== Serine--pyruvate aminotransferase (AGXT), Sus scrofa ==

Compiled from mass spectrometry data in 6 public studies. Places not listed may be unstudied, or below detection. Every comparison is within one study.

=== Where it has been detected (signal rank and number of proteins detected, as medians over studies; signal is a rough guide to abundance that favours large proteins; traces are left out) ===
liver — no. 320 of 3700 (2 studies, 300 to 340)
kidney — no. 410 of 3300 (1 study)
glomerulus — no. 770 of 1400 (1 study)

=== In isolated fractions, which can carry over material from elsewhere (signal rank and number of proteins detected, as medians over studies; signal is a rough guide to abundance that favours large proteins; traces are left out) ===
liver, microsomes — no. 95 of 1600 (1 study)
liver, microsomes — no. 500 of 1800 (1 study)